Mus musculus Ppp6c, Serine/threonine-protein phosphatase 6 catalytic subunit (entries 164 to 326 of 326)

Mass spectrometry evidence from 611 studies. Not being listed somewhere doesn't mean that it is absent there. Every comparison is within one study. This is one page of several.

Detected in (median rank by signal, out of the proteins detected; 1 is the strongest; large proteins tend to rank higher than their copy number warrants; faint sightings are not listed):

- pericytes  no. 1900 of 5000 (1 study)
- LM3 cells  no. 2100 of 5800 (1 study)
- calvarial osteoblasts  no. 1900 of 4800 (1 study)
- sciatic nerve  no. 2100 of 5500 (6 studies, 1200 to 2700)
- dorsal root ganglion  no. 2500 of 7900 (3 studies, 2300 to 2500)
- immortalized macrophages  no. 2000 of 4900 (1 study)
- colon  no. 1700 of 3700 (8 studies, middle half 1400 to 1800)
- jejunum  no. 2100 of 5400 (3 studies, 1900 to 2200)
- Hepa 1-6 cells  no. 2200 of 6100 (2 studies, 2100 to 2400)
- right atrium  no. 2100 of 5500 (2 studies, 2000 to 2200)
- left atrium  no. 2100 of 5300 (2 studies, 2000 to 2200)
- lens  no. 1600 of 3100 (2 studies, 1100 to 2100)
- olfactory bulb  no. 1700 of 3600 (3 studies, 1200 to 2200)
- pre-B cells  no. 1600 of 3000 (2 studies, 1300 to 1800)
- forearm bone  no. 2300 of 6400 (1 study)
- cortico-hippocampal neurons  no. 1800 of 3800 (1 study)
- pelvis  no. 2300 of 6100 (1 study)
- glomerulus  no. 1900 of 4200 (3 studies, 1200 to 2400)
- stomach  no. 2600 of 7700 (3 studies, 2500 to 2600)
- Hoxb8-derived neutrophils  no. 1800 of 3900 (1 study)
- mammary tumor cells  no. 1500 of 2700 (1 study)
- cortical neurons (Mus musculus with West Nile virus)  no. 2100 of 4800 (1 study)
- right ventricle  no. 2100 of 4900 (3 studies, 1900 to 2800)
- liver  no. 2100 of 5300 (68 studies, middle half 1700 to 2700)
- proximal colon  no. 2300 of 5900 (1 study)
- ileum  no. 2300 of 6100 (1 study)
- RAW264.7 cells (Mus musculus with Streptococcus suis)  no. 1600 of 2800 (1 study)
- forebrain excitatory neurons  no. 2000 of 4700 (1 study)
- forebrain  no. 2600 of 7600 (1 study)
- embryonic stem cells  no. 2100 of 5000 (23 studies, middle half 1500 to 2300)
- neuroblastoma tumor  no. 2700 of 8200 (2 studies, 1900 to 3500)
- corpus callosum  no. 2200 of 5100 (2 studies, 2000 to 2300)
- neocortex  no. 2200 of 5100 (1 study)
- striatum  no. 2300 of 5700 (7 studies, 1400 to 3200)
- pancreatic cancer cells  no. 2500 of 7100 (1 study)
- Hoxb8 progenitor cells  no. 2100 of 4800 (1 study)
- bone marrow-derived dendritic cells (Mus musculus with Murine coronavirus)  no. 1500 of 2600 (1 study)
- fibroblasts  no. 2400 of 6400 (2 studies, 2200 to 2700)
- rectus femoris muscle  no. 1600 of 2700 (1 study)
- muscle  no. 1800 of 3500 (2 studies, 1700 to 1900)
- heart  no. 2000 of 4400 (23 studies, middle half 1700 to 2300)
- midbrain  no. 2200 of 5100 (1 study)
- distal colon  no. 2400 of 6000 (1 study)
- bEnd.3 cells  no. 2200 of 5300 (2 studies, 2000 to 2500)
- Paneth cells (Mus musculus with Salmonella enterica)  no. 2100 of 4600 (1 study)
- soleus muscle  no. 2100 of 4800 (5 studies, 1600 to 2700)
- urine  no. 1400 of 2000 (1 study)
- kidney  no. 2300 of 5500 (22 studies, middle half 1900 to 3000)
- hepatocytes  no. 2700 of 7600 (3 studies, 2000 to 3200)
- aorta  no. 2100 of 4600 (2 studies, 1200 to 3000)
- cerebellum  no. 2400 of 6300 (6 studies, 1900 to 3700)
- cardiomyocytes  no. 2400 of 5800 (2 studies, 2000 to 2700)
- Hoxb8-derived macrophages  no. 2200 of 5100 (2 studies, 1600 to 2900)
- J774A.1 cells  no. 2400 of 5900 (1 study)
- brown adipose tissue  no. 2300 of 5300 (6 studies, 790 to 3200)
- osteoclasts  no. 1800 of 3400 (1 study)
- small intestine epithelium  no. 2100 of 4200 (2 studies, 1600 to 2500)
- brainstem  no. 2200 of 5000 (2 studies, 2200 to 2300)
- RAW264.7 cells  no. 2300 of 5300 (3 studies, 2000 to 2900)
- paw skin  no. 2700 of 6900 (2 studies, 2600 to 2800)
- skeletal muscle  no. 2000 of 3700 (9 studies, middle half 1500 to 2000)
- full-grown oocytes  no. 2000 of 3800 (2 studies, 1800 to 2100)
- blastocyst  no. 2200 of 4400 (3 studies, 1400 to 2600)
- medial prefrontal cortex  no. 1600 of 2400 (1 study)
- neural stem cells  no. 2100 of 4000 (3 studies, 1300 to 2100)
- ventral tegmental area  no. 1900 of 3200 (1 study)
- pancreatic epithelial cells  no. 2400 of 5400 (1 study)
- kidney medullary cells  no. 2100 of 4200 (1 study)
- femur  no. 2600 of 6200 (1 study)
- brain endothelial cells  no. 2300 of 4900 (4 studies, 2100 to 2700)
- hypothalamus  no. 2600 of 6300 (5 studies, 2300 to 4800)
- lineage-negative bone marrow cells  no. 2100 of 4000 (1 study)
- colon epithelium (Mus musculus with Citrobacter rodentium)  no. 2700 of 6300 (1 study)
- submandibular gland  no. 2100 of 3900 (1 study)
- fetal liver HSPCs  no. 2100 of 3800 (1 study)
- hepatoma cells  no. 3200 of 8600 (1 study)
- glomerular endothelial cells  no. 2200 of 4000 (1 study)
- left ventricle  no. 2400 of 4800 (5 studies, 1100 to 2800)
- aortic root  no. 1700 of 2400 (1 study)
- sublingual gland  no. 2200 of 3900 (1 study)
- muscle stem cells  no. 2700 of 5900 (2 studies, 1200 to 4100)
- E0771 cells  no. 2700 of 6000 (1 study)
- colon epithelial cells  no. 2700 of 5800 (4 studies, 1800 to 3200)
- lymph node fibroblastic reticular cells  no. 1800 of 2800 (1 study)
- MEF cells  no. 2500 of 5100 (1 study)
- cortical GFP-negative cells  no. 2200 of 3900 (2 studies, 2100 to 2300)
- pancreas  no. 3100 of 7400 (2 studies, 2900 to 3300)
- subcutaneous white adipose tissue  no. 2800 of 6100 (3 studies, 2200 to 4300)
- gonadal adipose tissue  no. 2900 of 6400 (1 study)
- spinal cord  no. 2100 of 3500 (3 studies, 2000 to 2300)
- tendon  no. 2200 of 3600 (1 study)
- muscle-tendon junction  no. 2100 of 3400 (1 study)
- intestinal epithelial cells  no. 3200 of 7300 (1 study)
- mixed forebrain culture  no. 2100 of 3300 (1 study)
- cardiac outflow tract  no. 2900 of 6200 (1 study)
- macrophages  no. 2800 of 5500 (2 studies, 2700 to 3000)
- intestinal organoids  no. 2800 of 5300 (2 studies, 2000 to 3500)
- epididymal white adipose tissue  no. 2700 of 4800 (5 studies, 1300 to 4000)
- mesangial cells  no. 2300 of 3500 (1 study)
- forepaw  no. 2300 of 3500 (1 study)
- back skin  no. 2400 of 3600 (1 study)
- inhibitory forebrain neurons  no. 2500 of 3800 (1 study)
- colon (Mus musculus with Citrobacter rodentium)  no. 2900 of 4700 (1 study)
- CLU177 cells  no. 2800 of 4100 (1 study)
- podocytes  no. 3300 of 5500 (2 studies, 1900 to 4600)
- gastric epithelial cells  no. 2900 of 4400 (1 study)
- liver-recruited macrophages  no. 3000 of 4600 (1 study)
- MIN6 cells  no. 3300 of 5600 (2 studies, 1100 to 5600)
- glomeruli  no. 4500 of 9700 (1 study)

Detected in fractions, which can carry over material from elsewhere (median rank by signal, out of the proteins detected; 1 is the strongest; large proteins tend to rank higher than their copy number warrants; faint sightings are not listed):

- bone marrow neutrophils, neutrophil extracellular traps  no. 640 of 4600 (1 study)
- bone marrow, cytoplasm  no. 910 of 7300 (1 study)
- cortical neuron neurites, neurites  no. 780 of 4500 (1 study)
- brain microvessels, microvascular fragments  no. 1200 of 9100 (1 study)
- bone marrow neutrophils, neutrophil extracellular traps (Mus musculus with SFTS virus)  no. 870 of 4200 (1 study)
- cortical neuron soma, soma  no. 1100 of 5800 (1 study)
- mesothelial cells, cytosol  no. 940 of 4200 (1 study)
- C2C12 cells, cytoplasm  no. 1300 of 6900 (1 study)
- cerebral cortex, synaptoneurosomes  no. 1400 of 8600 (1 study)
- cerebral cortex, cytosol  no. 1400 of 8200 (1 study)
- skeletal muscle, soluble fraction  no. 860 of 3100 (1 study)
- hippocampus, cytosol  no. 1400 of 7800 (1 study)
- heart left ventricle, soluble fraction  no. 1100 of 3800 (1 study)
- inferior colliculus, synaptosome-enriched P2 fraction  no. 1300 of 4700 (1 study)
- small intestinal epithelial cells, cytosol  no. 1400 of 4900 (1 study)
- cerebral cortex, synaptosomes  no. 2100 of 8100 (1 study)
- hippocampus, synaptosomes  no. 2400 of 8100 (1 study)

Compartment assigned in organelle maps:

- cytosol  E14TG2a cells
- actin-binding proteins  cortical neurons
- cytoplasm  liver

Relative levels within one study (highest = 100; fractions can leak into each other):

- thymus 100, spleen 37, lung 27
- cultured microglia 100, microglia 84, BV-2 cells 49
- skeletal muscle 100, bone marrow 77, spleen 71, brain 70, down to small intestine 26
- fractions of neural stem cells: cytosol 100, whole 54, nucleus 8
- fractions of 4T1 cells: large extracellular vesicles 100, small extracellular vesicles 95, 2800 g pellet 83, blebbisomes 56, down to motile vesicles 15

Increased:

- mouse embryonic fibroblasts and early iPSC colonies during reprogramming with Yamanaka factors | day 3 vs day 0 of reprogramming, wild-type | 1.5× (n=3)
- mouse kidney medullary (KM) cells | ethanol vs untreated, in wild-type cells | 1.9× (n=3)
- oocyte-like cells (mini-oocytes) induced in culture from mouse embryonic stem cells vs fully grown oocytes collected from ovaries of mice | 4F mini-oocytes (day 21) vs in vivo fully grown oocytes | 1.5× (n=3)
- oocyte-like cells (mini-oocytes) induced in culture from mouse embryonic stem cells vs fully grown oocytes collected from ovaries of mice | 8F mini-oocytes (day 21) vs in vivo fully grown oocytes | 1.6× (n=3)
- purified monocytic myeloid-derived suppressor cells differentiated ex vivo from bone marrow of C57BL/6 mice vs ex vivo differentiated bone marrow-derived myeloid cells of C57BL/6 mice cultured in B16F0-MCSF conditioned medium | monocytic MDSC vs TAM | 2.4× (n=3)
- mouse NIH-3T3 fibroblasts | valinomycin vs vehicle | quantified only in Valinomycin (n=3)
- back skin of mice | old vs young | 1.7× (n=4)

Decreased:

- primary B cells from mouse lymph nodes, activated in culture | LPS + IL-4 stimulation vs naive | 1.5× (n=3)
- primary B cells from mouse lymph nodes | activated vs naive | 1.9× (n=3)
- EpCAM+ colonic epithelial cells sorted from distal colon of C57BL/6 mice | wild-type C. rodentium-attached cells (6 dpi) vs uninfected | 1.4× (n=3)
- EpCAM+ colonic epithelial cells sorted from distal colon of C57BL/6 mice | CRM12 C. rodentium-attached cells (6 dpi) vs uninfected | 1.5× (n=3)
- mouse embryonic fibroblast (MEF) cells | osmotic stress (sucrose 450 mosm/L, 24 h) vs control medium, both Bpgm knockdown | 1.6× (n=5)
- SILAC heavy-labelled mouse MIN6 insulinoma cells | lean-mouse adipocyte EVs (ultracentrifugation) vs vehicle | 1.5× (n=4)
- mouse NIH-3T3 fibroblasts | valinomycin with oleic acid vs valinomycin alone | 3.8× (n=3)
- conditioned medium from ex vivo cultured perigonadal adipose tissue of adult male C57BL/6J mice | overfeeding-induced obesity vs ad libitum obesity | 1.6× (n=5)

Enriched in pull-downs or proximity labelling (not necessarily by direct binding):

- microcystin-LR bead pull-downs from mouse embryonic fibroblasts | microcystin-LR beads vs empty beads, double knockout cells | 8.2× (n=3)
- pull-downs with biotinylated peptides from sciatic nerve axoplasm of mice | R3 peptide pull-down vs A3 control peptide pull-down | quantified only in R3 peptide (n=3)

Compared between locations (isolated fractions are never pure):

- extracellular vesicles from mouse 4T1 breast cancer cells | MoVes vs small EVs | 4.8× lower (n=3)
- extracellular vesicles from mouse 4T1 breast cancer cells | MoVes vs large EVs | 6.4× lower (n=3)
- Mus musculus | brain capillary fraction vs whole brain lysate | 2.1× lower (n=4)
- Mus musculus | isolated brain endothelial cells vs full brain tissue | 1.6× lower (n=4)
- fractions of E14 mouse embryonic stem cells | nuclear extract vs cytosolic fraction | 10× lower (n=2)
- Mus musculus | kidney vs brain | 1.4× lower (n=2)
- heart tissue of mice | left atrium vs left ventricle | 1.7× higher (n=3)
- Mus musculus nuclear extract | lung vs liver, ZT7 | 1.5× higher (n=3)
- mouse neural stem cells | nucleus vs whole cell input | 7× lower (n=4)
- mouse neural stem cells | nucleus vs cytosol | 13× lower (n=4)
- Mus musculus T-cell blasts | TIS vs parental cell lysate | 1.7× lower (n=3)
- Mus musculus | thymus vs spleen | 2× higher (n=3)